== Blood neutrophil proteome in chronic granulomatous disease compared with healthy humans ==

Neutrophils were purified from the blood of children with chronic granulomatous disease and from healthy donors. The disease results from mutations in genes encoding subunits of the phagocyte NADPH oxidase, which produces the superoxide that neutrophils use to kill ingested microbes. Patients suffer recurrent bacterial and fungal infections and excessive inflammation. The patient group combines different genetic forms of the disease.

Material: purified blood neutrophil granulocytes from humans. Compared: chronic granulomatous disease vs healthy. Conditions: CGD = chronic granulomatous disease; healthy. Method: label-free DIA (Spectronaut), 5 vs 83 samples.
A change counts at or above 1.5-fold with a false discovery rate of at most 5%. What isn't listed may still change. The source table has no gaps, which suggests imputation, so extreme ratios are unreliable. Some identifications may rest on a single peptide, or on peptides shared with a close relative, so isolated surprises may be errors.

Of 4099 proteins compared, 68 were higher and 65 lower in “CGD” than in “healthy”.

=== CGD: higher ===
gene_name,protein_name,fold,replicates_agreeing
ISG15,Ubiquitin-like protein ISG15,8.6x,5/5
MX1,Interferon-induced GTP-binding protein Mx1,7x,5/5
LGALS3BP,Galectin-3-binding protein,5.4x,4/5
IFIT1,Antiviral innate immune response effector IFIT1,5.2x,4/5
STAT2,Signal transducer and activator of transcription 2,4.9x,5/5
LGALS9B/LGALS9C,Galectin-9B,4.9x,4/5
TRIM22,E3 ubiquitin-protein ligase TRIM22,4.8x,5/5
MX2,Interferon-induced GTP-binding protein Mx2,4.4x,5/5
IFIT3,Interferon-induced protein with tetratricopeptide repeats 3,4.3x,4/5
SAMHD1,Deoxynucleoside triphosphate triphosphohydrolase SAMHD1,4x,5/5
OAS3,2'-5'-oligoadenylate synthase 3,3.7x,4/5
SHFL,Shiftless antiviral inhibitor of ribosomal frameshifting protein,3.7x,5/5
IFIT2,Interferon-induced protein with tetratricopeptide repeats 2,3.6x,4/5
CD74,HLA class II histocompatibility antigen gamma chain,3.5x,4/5
LAP3,Cytosol aminopeptidase,3.5x,5/5
GBP5,Guanylate-binding protein 5,3.3x,4/5
PARP9,Protein mono-ADP-ribosyltransferase PARP9,2.7x,5/5
UBE2L6,Ubiquitin/ISG15-conjugating enzyme E2 L6,2.7x,4/5
TBC1D8,TBC1 domain family member 8,2.7x,5/5
PSAT1,Phosphoserine aminotransferase,2.7x,5/5
NT5C3A,Cytosolic 5'-nucleotidase 3A,2.5x,5/5
RIGI,Antiviral innate immune response receptor RIG-I,2.4x,5/5
GBP2,Guanylate-binding protein 2,2.3x,5/5
STAT1,Signal transducer and activator of transcription 1-alpha/beta,2.3x,5/5
IPO4,Importin-4,2.1x,5/5
NCAPD2,Condensin complex subunit 1,2.1x,5/5
PHB2,Prohibitin-2,2.1x,5/5
TBL2,Transducin beta-like protein 2,2.1x,5/5
MRPS34,Small ribosomal subunit protein mS34,2x,5/5
TAP1,Antigen peptide transporter 1,2x,5/5
RNF213,E3 ubiquitin-protein ligase RNF213,1.9x,5/5
GPX7,Glutathione peroxidase 7,1.9x,5/5
SAMD9,Sterile alpha motif domain-containing protein 9,1.9x,5/5
LNPEP,Leucyl-cystinyl aminopeptidase,1.9x,4/5
SMARCE1,SWI/SNF-related matrix-associated actin-dependent regulator of chromatin subfamily E member 1,1.8x,5/5
ALDH3A2,Aldehyde dehydrogenase family 3 member A2,1.8x,4/5
CUL1,Cullin-1,1.8x,5/5
DRAP1,Dr1-associated corepressor,1.8x,5/5
SP140L,Nuclear body protein SP140-like protein,1.8x,5/5
RPL21,Large ribosomal subunit protein eL21,1.8x,5/5
IGHG1,Immunoglobulin heavy constant gamma 1,1.7x,4/5
MTX2,Metaxin-2,1.7x,5/5
ABCD3,ATP-binding cassette sub-family D member 3,1.7x,5/5
RPL31,Large ribosomal subunit protein eL31,1.7x,4/5
CP,Ceruloplasmin,1.7x,5/5
GLG1,Golgi apparatus protein 1,1.7x,5/5
IFI16,Gamma-interferon-inducible protein 16,1.7x,5/5
IFITM1,Interferon-induced transmembrane protein 1,1.7x,5/5
SP100,Nuclear autoantigen Sp-100,1.6x,5/5
STOML2,"Stomatin-like protein 2, mitochondrial",1.6x,4/5
PSME2,Proteasome activator complex subunit 2,1.6x,5/5
NOP58,Nucleolar protein 58,1.6x,4/5
TAP2,Antigen peptide transporter 2,1.6x,5/5
IGHG3,Immunoglobulin heavy constant gamma 3,1.6x,4/5
IPO7,Importin-7,1.6x,4/5
KIAA2013,Uncharacterized protein KIAA2013,1.6x,5/5
RPL38,Large ribosomal subunit protein eL38,1.6x,5/5
SEC61A1,Protein transport protein Sec61 subunit alpha isoform 1,1.6x,5/5
RPL39/RPL39P5,Large ribosomal subunit protein eL39,1.6x,5/5
RPS14,Small ribosomal subunit protein uS11,1.6x,5/5
PLCXD2,PI-PLC X domain-containing protein 2,1.5x,4/5
UNC93B1,Protein unc-93 homolog B1,1.5x,5/5
SPTLC2,Serine palmitoyltransferase 2,1.5x,5/5
HLA-C,"HLA class I histocompatibility antigen, C alpha chain",1.5x,5/5
EIF4G1,Eukaryotic translation initiation factor 4 gamma 1,1.5x,4/5
SAP18,Histone deacetylase complex subunit SAP18,1.5x,5/5
RPL34,Large ribosomal subunit protein eL34,1.5x,5/5
SERPINA3,Alpha-1-antichymotrypsin,1.5x,4/5

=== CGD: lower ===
gene_name,protein,fold,replicates_agreeing
CYBB,NADPH oxidase 2,100x,5/5
CYBA,Cytochrome b-245 light chain,20x,5/5
PHOSPHO1,Phosphoethanolamine/phosphocholine phosphatase,6.5x,5/5
EMSY,BRCA2-interacting transcriptional repressor EMSY,5.7x,4/5
APLP2,Amyloid beta precursor like protein 2,3.8x,4/5
CRISPLD2,Cysteine-rich secretory protein LCCL domain-containing 2,2.9x,5/5
SLPI,Antileukoproteinase,2.7x,5/5
RUSF1,RUS family member 1,2.5x,4/5
PTTG1IP,Pituitary tumor-transforming gene 1 protein-interacting protein,2.5x,4/5
MTMR9,Myotubularin-related protein 9,2.4x,5/5
CAMP,Cathelicidin antimicrobial peptide,2.3x,5/5
CIT,Citron Rho-interacting kinase,2.2x,4/5
PSMB5,Proteasome subunit beta type-5,2.1x,5/5
CORO2A,Coronin-2A,2x,5/5
LTF,Lactotransferrin,2x,5/5
TIMP2,Metalloproteinase inhibitor 2,2x,5/5
SNX29,Sorting nexin-29,2x,5/5
TYROBP,TYRO protein tyrosine kinase-binding protein,1.9x,4/5
CRISP3,Cysteine-rich secretory protein 3,1.9x,5/5
PLAUR,Urokinase plasminogen activator surface receptor,1.9x,5/5
NDRG3,Protein NDRG3,1.9x,4/5
GNG10,Guanine nucleotide-binding protein G(I)/G(S)/G(O) subunit gamma-10,1.8x,4/5
SLC67A1,Solute carrier family 67 member A1,1.8x,4/5
QSOX1,Sulfhydryl oxidase 1,1.8x,5/5
MMP9,Matrix metalloproteinase-9,1.8x,4/5
GNG7,Guanine nucleotide-binding protein G(I)/G(S)/G(O) subunit gamma-7,1.8x,5/5
FCGRT,IgG receptor FcRn large subunit p51,1.8x,4/5
CD93,Complement component C1q receptor,1.8x,5/5
SRGN,Serglycin,1.8x,4/5
SDCBP,Syntenin-1,1.8x,5/5
CHI3L1,Chitinase-3-like protein 1,1.8x,5/5
FPR2,N-formyl peptide receptor 2,1.7x,4/5
APAF1,Apoptotic protease-activating factor 1,1.7x,4/5
CFP,Properdin,1.7x,5/5
TCN1,Transcobalamin-1,1.7x,5/5
MMP8,Neutrophil collagenase,1.7x,4/5
GRHPR,Glyoxylate reductase/hydroxypyruvate reductase,1.7x,4/5
ITCH,E3 ubiquitin-protein ligase Itchy homolog,1.7x,5/5
IL18,Interleukin-18,1.7x,4/5
IMPA2,Inositol monophosphatase 2,1.6x,4/5
PRAM1,PML-RARA-regulated adapter molecule 1,1.6x,5/5
LTB4R,Leukotriene B4 receptor 1,1.6x,5/5
ARHGAP26,Rho GTPase-activating protein 26,1.6x,4/5
MBD2,Methyl-CpG-binding domain protein 2,1.6x,5/5
ITGAX,Integrin alpha-X,1.6x,5/5
MMP25,Matrix metalloproteinase-25,1.6x,4/5
COMMD6,COMM domain-containing protein 6,1.6x,5/5
WIPF1,WAS/WASL-interacting protein family member 1,1.6x,4/5
LXN,Latexin,1.6x,4/5
LILRA2,Leukocyte immunoglobulin-like receptor subfamily A member 2,1.6x,4/5
NAPRT,Nicotinate phosphoribosyltransferase,1.6x,5/5
PSMF1,Proteasome inhibitor PI31 subunit,1.6x,5/5
CLPTM1,Putative lipid scramblase CLPTM1,1.6x,4/5
SIRPA,Tyrosine-protein phosphatase non-receptor type substrate 1,1.6x,5/5
PDLIM7,PDZ and LIM domain protein 7,1.6x,5/5
F11R,Junctional adhesion molecule A,1.6x,5/5
FKBP1A,Peptidyl-prolyl cis-trans isomerase FKBP1A,1.6x,5/5
CHCHD2,Coiled-coil-helix-coiled-coil-helix domain-containing protein 2,1.5x,5/5
INHBA,Inhibin beta A chain,1.5x,5/5
MNDA,Myeloid cell nuclear differentiation antigen,1.5x,5/5
QKI,KH domain-containing RNA-binding protein QKI,1.5x,5/5
VPS26B,Vacuolar protein sorting-associated protein 26B,1.5x,4/5
FLNC,Filamin-C,1.5x,5/5
CXCR2,C-X-C chemokine receptor type 2,1.5x,5/5
LASP1,LIM and SH3 domain protein 1,1.5x,4/5

NADPH oxidase 2 (CYBB) and cytochrome b-245 light chain (CYBA), the two membrane subunits of flavocytochrome b558, are strongly reduced. Several specific- and gelatinase-granule proteins also go down, including lactotransferrin, cathelicidin, MMP9, CRISP3 and transcobalamin-1. A broad type I interferon signature goes up (ISG15, MX1, MX2, IFIT1–3, STAT1, STAT2), which may reflect infection or inflammation in the patients rather than a direct effect of oxidase loss. The healthy samples include repeat samples taken from some donors at different times.